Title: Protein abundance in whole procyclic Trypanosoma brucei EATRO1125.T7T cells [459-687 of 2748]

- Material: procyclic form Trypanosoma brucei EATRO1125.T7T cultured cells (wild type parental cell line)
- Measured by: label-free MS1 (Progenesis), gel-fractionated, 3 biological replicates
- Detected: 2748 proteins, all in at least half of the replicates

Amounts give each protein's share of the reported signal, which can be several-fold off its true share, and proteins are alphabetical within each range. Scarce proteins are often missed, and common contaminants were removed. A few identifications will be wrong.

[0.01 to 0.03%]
- ELO1 – Fatty acid elongase 1
- HslU1 – ATP-dependent protease ATPase subunit HslU1
- MKT1 – Post-transcriptional regulator MKT1
- REH2 – RNA editing associated helicase 2
- Tb05.5K5.180 – procyclic-enriched flagellar receptor adenylate cyclase 3
- Tb11.1780.1-p1 – retrotransposon hot spot protein 1 (RHS1, pseudogene), putative
- Tb11.1790.1-p1 – retrotransposon hot spot protein (RHS, pseudogene), putative
- Tb11.v5.0742.1-p1 – proteasome beta-1 subunit, putative
- Tb927.1.1670 – ARM-like helical domain-containing protein
- Tb927.1.2570:mRNA-p1 – coatomer beta subunit
- TB927.1.2670 – paralyzed flagella 16
- TB927.1.3180 – 40S ribosomal protein S11, putative
- TB927.1.3310 – Uncharacterized protein
- TB927.1.4690 – Protein arginine N-methyltransferase 1 catalytic subunit
- Tb927.10.10030:mRNA-p1 – hypothetical protein, conserved
- Tb927.10.10140:mRNA-p1 – paraflagellar rod component, putative
- Tb927.10.1050:mRNA-p1 – serine peptidase, Clan SC, Family S10
- Tb927.10.1070:mRNA-p1 – cdc2-related kinase 1
- Tb927.10.11760:mRNA-p1 – pumilio/PUF RNA binding protein 6
- Tb927.10.12500:mRNA-p1 – P-type H+-ATPase, putative
- Tb927.10.13800:mRNA-p1 – hypothetical protein, conserved
- Tb927.10.1400:mRNA-p1 – hypoxanthine-guanine phosphoribosyltransferase
- Tb927.10.14700:mRNA-p1 – hypothetical protein, conserved
- Tb927.10.14780:mRNA-p1 – Canertinib-binding protein kinase 1
- Tb927.10.14810:mRNA-p1 – multiprotein-bridging factor 1, putative
- Tb927.10.1490:mRNA-p1 – Temperature dependent protein affecting M2 dsRNA replication, putative
- Tb927.10.14950:mRNA-p1 – Zinc finger CCCH domain-containing protein 40
- Tb927.10.15180:mRNA-p1 – nucleosome assembly protein, putative
- Tb927.10.1550:mRNA-p1 – proteasome regulatory non-ATP-ase subunit 5
- Tb927.10.170:mRNA-p1 – pseudouridine synthase, Cbf5p
- Tb927.10.190:mRNA-p1 – 40S ribosomal protein S6, putative
- Tb927.10.2190:mRNA-p1 – Protein of unknown function (DUF667), putative
- Tb927.10.2370:mRNA-p1 – Lupus La protein homolog, putative
- Tb927.10.2530:mRNA-p1 – adenylate kinase, putative
- Tb927.10.2880:mRNA-p1 – Voltage-dependent calcium channel subunit, putative
- Tb927.10.290:mRNA-p1 – proteasome alpha 2 subunit, putative
- Tb927.10.2980:mRNA-p1 – proteasome regulatory non-ATPase subunit 11
- Tb927.10.3260:mRNA-p1 – Long-chain-fatty-acid--CoA ligase 5 (EC 6.2.1.3) (Long-chain acyl-CoA synthetase 5) (LACS 5), putative
- Tb927.10.3560:mRNA-p1 – arginine N-methyltransferase, putative
- Tb927.10.4080:mRNA-p1 – hypothetical protein, conserved
- Tb927.10.4240:mRNA-p1 – hypothetical protein, conserved
- Tb927.10.5010:mRNA-p1 – Elongation factor G1, mitochondrial, putative
- Tb927.10.5020:mRNA-p1 – Eukaryotic translation initiation factor 4E type 5
- Tb927.10.520:mRNA-p1 – Mitochondrial ATP synthase subunit, putative
- Tb927.10.5350:mRNA-p1 – dynein heavy chain, putative
- Tb927.10.5450:mRNA-p1 – ISWI complex protein
- Tb927.10.6080:mRNA-p1 – proteasome subunit beta type-5, putative
- Tb927.10.8540:mRNA-p1 – chaperone protein DnaJ, putative
- Tb927.10.8780:mRNA-p1 – AAA domain containing protein, putative
- Tb927.10.8950:mRNA-p1 – kinetoplast-associated protein 4 isoform 1
- Tb927.11.10025:mRNA-p1 – 60S ribosomal protein L29, putative
- Tb927.11.10160:mRNA-p1 – 60S ribosomal protein L22, putative
- Tb927.11.10560:mRNA-p1 – eukaryotic translation initiation factor 4 gamma 4
- Tb927.11.10760:mRNA-p1 – kinesin-D
- Tb927.11.11010:mRNA-p1 – hypothetical protein, conserved
- Tb927.11.11080:mRNA-p1 – Nucleoporin NUP149
- Tb927.11.11220:mRNA-p1 – dynein heavy chain, putative
- Tb927.11.11250:mRNA-p1 – cytosolic malate dehydrogenase
- Tb927.11.12210:mRNA-p1 – Domain of unknown function (DUF4586), putative
- Tb927.11.12530:mRNA-p1 – Flagellum attachment zone protein 3
- Tb927.11.1270:mRNA-p1 – Mitochondrial ATP synthase subunit, putative
- Tb927.11.13360:mRNA-p1 – AAA ATPase, putative
- Tb927.11.13610:mRNA-p1 – rhodanese-like domain containing protein, putative
- Tb927.11.13780:mRNA-p1 – profilin
- Tb927.11.14780:mRNA-p1 – phosphomannose isomerase
- Tb927.11.14880:mRNA-p1 – Paraflagellar Rod Proteome Component 9, putative
- Tb927.11.14950:mRNA-p1 – zinc finger protein 2
- Tb927.11.15100:mRNA-p1
- Tb927.11.15550:mRNA-p1 – NADH-cytochrome b5 reductase, putative
- Tb927.11.16080:mRNA-p1 – Soluble NSF attachment protein, SNAP, putative
- Tb927.11.2130:mRNA-p1 – proteasome regulatory non-ATP-ase subunit 3
- Tb927.11.2360:mRNA-p1 – phenylalanyl-tRNA synthetase (beta subunit), putative
- Tb927.11.2500:mRNA-p1 – Metallocarboxypeptidase 1
- Tb927.11.2540:mRNA-p1 – hypothetical protein, conserved
- Tb927.11.2670:mRNA-p1 – Nucleoporin NUP59
- Tb927.11.3030:mRNA-p1 – phosphoribosylpyrophosphate synthetase, putative
- Tb927.11.3490:mRNA-p1 – hypothetical protein, conserved
- Tb927.11.3770:mRNA-p1 – Dpy-30 motif containing protein, putative
- Tb927.11.3970:mRNA-p1 – hypothetical protein, conserved
- Tb927.11.4360:mRNA-p1 – Protein of unknown function (DUF1014), putative
- Tb927.11.4480:mRNA-p1 – Flagellar radial spoke protein 4/6
- Tb927.11.4880:mRNA-p1 – Calmodulin-binding, putative
- Tb927.11.500:mRNA-p1 – RNA-binding protein, UBP1
- Tb927.11.5290:mRNA-p1 – mitochondrial carrier protein
- Tb927.11.5840:mRNA-p1 – Protein translation factor SUI1 homolog, putative
- Tb927.11.6160:mRNA-p1 – eukaryotic release factor 3, putative
- Tb927.11.6170:mRNA-p1 – protein transport protein SEC31, putative
- Tb927.11.6210:mRNA-p1 – Lanosterol 14-alpha demethylase
- Tb927.11.6230:mRNA-p1 – protein transport protein SEC61 subunit alpha, putative
- Tb927.11.630:mRNA-p1 – RNA polymerase I second largest subunit
- Tb927.11.6440:mRNA-p1 – hypothetical protein, conserved
- Tb927.11.6610:mRNA-p1 – hypothetical protein, conserved
- Tb927.11.6790:mRNA-p1 – Nucleolar protein 89
- Tb927.11.7060:mRNA-p1 – acidocalcisomal pyrophosphatase
- Tb927.11.7270:mRNA-p1 – proteasome beta 3 subunit, putative
- Tb927.11.7290:mRNA-p1 – pantothenate kinase subunit, putative
- Tb927.11.7540:mRNA-p1 – electron-transfer-flavoprotein, alpha polypeptide, putative
- Tb927.11.7780:mRNA-p1 – Mitochondrial import receptor subunit ATOM46
- Tb927.11.8160:mRNA-p1 – dynein heavy chain, putative
- Tb927.11.9130:mRNA-p1 – Replication factor A protein 1
- Tb927.11.9220:mRNA-p1 – proteasome regulatory non-ATP-ase subunit 2
- Tb927.11.9420:mRNA-p1 – ATP synthase, putative
- Tb927.11.980:mRNA-p1 – Nucleoporin NUP158
- Tb927.2.1100:pseudogenic_transcript-p1 – retrotransposon hot spot protein 3 (RHS3), degenerate
- Tb927.2.1120:pseudogenic_transcript-p1 – retrotransposon hot spot protein 4 (RHS4), point mutation
- Tb927.2.1330:pseudogenic_transcript-p1 – retrotransposon hot spot protein 6 (RHS6), degenerate
- Tb927.2.2160:mRNA-p1 – paraflagellar rod component, putative
- Tb927.2.2440:mRNA-p1 – proteasome regulatory non-ATPase subunit 6
- Tb927.2.2970:mRNA-p1 – mitochondrial carrier protein
- Tb927.2.3780:mRNA-p1 – translation initiation factor IF-2, putative
- Tb927.2.3800:mRNA-p1 – guide RNA associated protein 1
- Tb927.2.4110:mRNA-p1 – Mitochondrial-processing peptidase subunit alpha
- Tb927.2.4370:mRNA-p1 – trypanothione synthetase
- Tb927.2.5530:mRNA-p1 – Present in the outer mitochondrial membrane proteome 22-1
- Tb927.2.560:mRNA-p1 – retrotransposon hot spot protein 4 (RHS4), putative
- Tb927.2.5660:mRNA-p1 – adenylate kinase, putative
- Tb927.2.5760:mRNA-p1 – Flagellar Member 8
- Tb927.2.6090:mRNA-p1 – 60S ribosomal protein L44
- Tb927.2.820:pseudogenic_transcript-p1 – retrotransposon hot spot protein 1 (RHS1), interrupted
- Tb927.2.830:pseudogenic_transcript-p1 – retrotransposon hot spot protein 1 (RHS1), interrupted
- Tb927.3.1030:mRNA-p1 – RNA-binding protein
- Tb927.3.1590:mRNA-p1 – mitochondrial RNA binding complex 1 subunit
- Tb927.3.1690:mRNA-p1 – Mitochondrial ATP synthase subunit, putative
- Tb927.3.2220:mRNA-p1 – eukaryotic translation initiation factor 3 subunit j
- Tb927.3.2310:mRNA-p1 – parkin coregulated gene protein
- Tb927.3.3190:mRNA-p1 – Serine/threonine-protein kinase NEK7, putative
- Tb927.3.3460:mRNA-p1 – succinate dehydrogenase flavoprotein subunit, putative
- Tb927.3.4040:mRNA-p1 – Ankyrin repeats (3 copies), putative
- Tb927.3.4880:mRNA-p1 – nucleosome assembly protein (NAP), putative
- Tb927.3.5020:mRNA-p1 – Flagellar Member 6
- Tb927.3.5340:mRNA-p1 – Hsc70-interacting protein (Hip), putative
- Tb927.3.5530:mRNA-p1 – Tb-292 membrane associated protein
- Tb927.4.1080:mRNA-p1 – V-type ATPase, A subunit, putative
- Tb927.4.2310:mRNA-p1 – asparaginyl-tRNA synthetase, putative
- Tb927.4.2360:mRNA-p1 – hypothetical protein, conserved
- Tb927.4.3450:mRNA-p1 – Mitochondrial ATP synthase subunit, putative
- Tb927.4.360:mRNA-p1 – 1,2-Dihydroxy-3-keto-5-methylthiopentene dioxygenase, putative
- Tb927.4.3810:mRNA-p1 – DNA-directed RNA polymerase II subunit 2, putative
- Tb927.4.3890:mRNA-p1 – ATP-dependent RNA helicase, putative
- Tb927.4.4700:mRNA-p1 – hypothetical protein, conserved
- Tb927.4.4910.1:mRNA-p1 – 3,2-trans-enoyl-CoA isomerase, mitochondrial precursor, putative
- Tb927.4.560 – Cytoplasmic dynein 2 heavy chain (DYNC2H1), putative
- Tb927.5.1100:mRNA-p1 – peroxisome targeting signal 1 receptor
- Tb927.5.295b – retrotransposon hotspot (RHS) protein 1
- Tb927.5.300b – thymine-7-hydroxylase, putative
- Tb927.5.3350:mRNA-p1 – iron superoxide dismutase A, mitochondrial
- Tb927.5.3820:mRNA-p1 – aspartate carbamoyltransferase, putative
- Tb927.5.4420:mRNA-p1 – nucleolar RNA helicase II, putative
- Tb927.5.4460 – Major vault protein
- Tb927.5.900:mRNA-p1 – oligosaccharyl transferase subunit, putative
- Tb927.6.1010:mRNA-p1 – cysteine peptidase, Clan CA, family C1, Cathepsin L-like
- Tb927.6.1090:mRNA-p1 – proteasome regulatory ATPase subunit 3
- Tb927.6.1470:mRNA-p1 – hypothetical protein, conserved
- Tb927.6.1500:mRNA-p1 – alkyl-dihydroxyacetone phosphate synthase
- Tb927.6.2010:mRNA-p1 – acyl-CoA synthetase, putative
- Tb927.6.2060:mRNA-p1 – histidyl-tRNA synthetase
- Tb927.6.2360:mRNA-p1 – adenosine kinase, putative
- Tb927.6.3050:mRNA-p1 – Aldehyde dehydrogenase 3, putative
- Tb927.6.3150:mRNA-p1 – Hydin
- Tb927.6.3210:mRNA-p1 – Adenylate kinase, nuclear
- Tb927.6.400:mRNA-p1 – peptidase M20/M25/M40, putative
- Tb927.6.4020:mRNA-p1 – hypothetical protein, conserved
- Tb927.6.4540:mRNA-p1 – 3-hydroxy-3-methylglutaryl-CoA reductase, putative
- Tb927.6.4650:mRNA-p1 – UV excision repair RAD23 protein, putative
- Tb927.6.4670:mRNA-p1 – MORN repeat-containing protein 1
- Tb927.6.4740:mRNA-p1 – importin-alpha re-exporter protein, putative
- Tb927.7.1110:mRNA-p1 – asparagine synthetase a, putative
- Tb927.7.1130:mRNA-p1 – trypanothione/tryparedoxin dependent peroxidase 2
- Tb927.7.1300:mRNA-p1 – protein disulfide isomerase, putative
- Tb927.7.1790:mRNA-p1 – Adenine phosphoribosyltransferase, putative
- Tb927.7.2170:mRNA-p1 – Nucleolar protein 168
- Tb927.7.2570:mRNA-p1 – guide RNA associated protein, GAP2
- Tb927.7.2710:mRNA-p1 – NADH-cytochrome b5 reductase, putative
- Tb927.7.3680:mRNA-p1 – ubiquitin/ribosomal protein S27a, putative
- Tb927.7.3940:mRNA-p1 – mitochondrial carrier protein
- Tb927.7.4570:mRNA-p1 – inosine-guanine nucleoside hydrolase
- Tb927.7.4770:mRNA-p1 – cyclophilin-type peptidyl-prolyl cis-trans isomerase, putative
- Tb927.7.4900:mRNA-p1 – 5'-3' exoribonuclease A
- Tb927.7.5160:mRNA-p1 – deoxyuridine triphosphatase, putative
- Tb927.7.570:mRNA-p1 – prefoldin, putative
- Tb927.7.6180:mRNA-p1 – hypothetical protein, conserved
- Tb927.7.6260:mRNA-p1 – TPR repeat, putative
- Tb927.7.6360:mRNA-p1 – histone H2A variant Z
- Tb927.7.6890:mRNA-p1 – methyltransferase domain containing protein, putative
- Tb927.7.7410:mRNA-p1 – Trans-2-enoyl-ACP reductase 2, putative
- Tb927.7.920:mRNA-p1 – Inner arm dynein 5-1
- Tb927.8.1160:mRNA-p1 – vacuolar-type Ca2+-ATPase, putative
- Tb927.8.1170:mRNA-p1 – eukaryotic translation initiation factor 3 subunit h
- Tb927.8.1570:mRNA-p1 – Uncharacterised protein family (UPF0172), putative
- Tb927.8.1590:mRNA-p1 – ubiquitin-protein ligase, putative
- Tb927.8.1600.1:mRNA-p1 – lysyl-tRNA synthetase, putative
- Tb927.8.1890:mRNA-p1 – cytochrome c1, heme protein, mitochondrial, putative
- Tb927.8.2000:mRNA-p1 – cyclophilin, putative
- Tb927.8.2630:mRNA-p1 – kinesin-C
- Tb927.8.2820:mRNA-p1 – hypothetical protein, conserved
- Tb927.8.3060:mRNA-p1 – metallo-peptidase, Clan MF, Family M17
- Tb927.8.3690:mRNA-p1 – isocitrate dehydrogenase
- Tb927.8.3870:mRNA-p1 – Nucleolar protein 127
- Tb927.8.4210:mRNA-p1 – basal body component, putative
- Tb927.8.4330:mRNA-p1 – small GTP-binding protein Rab11
- Tb927.8.4820:mRNA-p1 – eukaryotic translation initiation factor 4 gamma 3
- Tb927.8.5090:mRNA-p1 – DNA-directed RNA polymerase I largest subunit
- Tb927.8.5330:mRNA-p1 – tyrosyl/methionyl-tRNA synthetase, putative
- Tb927.8.570:mRNA-p1 – proteasome regulatory non-ATP-ase subunit 10
- Tb927.8.5880:mRNA-p1 – eukaryotic translation initiation factor 1A, putative
- Tb927.8.7530:mRNA-p1 – 3,2-trans-enoyl-CoA isomerase, mitochondrial precursor, putative
- Tb927.8.810:mRNA-p1 – radial spoke protein RSP9, putative
- Tb927.8.8330:mRNA-p1 – cysteine peptidase, putative
- Tb927.8.900:mRNA-p1 – splicing factor TSR1
- Tb927.8.980:mRNA-p1 – phosphoacetylglucosamine mutase
- Tb927.9.11220:mRNA-p1 – tRNA import complex component, putative
- Tb927.9.12070:mRNA-p1 – hypothetical protein, conserved
- Tb927.9.12730:mRNA-p1 – chaperone protein DnaJ, putative
- Tb927.9.13380:mRNA-p1 – Autophagy-related protein 24
- Tb927.9.1380:mRNA-p1 – hypothetical protein, conserved
- Tb927.9.15360:mRNA-p1 – 40S ribosomal protein S6, putative
- Tb927.9.1750:mRNA-p1 – Fibronectin type III domain containing protein, putative
- Tb927.9.2900:mRNA-p1 – U3 small nucleolar RNA-associated protein 10, putative
- Tb927.9.3170:mRNA-p1 – cytochrome oxidase subunit V
- Tb927.9.4310:mRNA-p1 – tricarboxylate carrier, putative
- Tb927.9.4390:mRNA-p1 – DNA-damage inducible protein DDI1-like protein
- Tb927.9.5150:mRNA-p1 – ribosomal protein S6, putative
- Tb927.9.5890:mRNA-p1 – solanesyl-diphosphate synthase, putative
- Tb927.9.5960:mRNA-p1 – succinate dehydrogenase iron-sulfur subunit, putative
- Tb927.9.7110:mRNA-p1 – GRAM domain containing protein, putative
- Tb927.9.8450:mRNA-p1 – UMP/CMP kinase
- Tb927.9.9210:mRNA-p1 – 60S ribosomal protein L37, putative
- Tb927.9.9820:mRNA-p1 – glyceraldehyde-3-phosphate dehydrogenase, putative
- Tb927.9.9840:mRNA-p1 – lipoic acid containing carrier protein, putative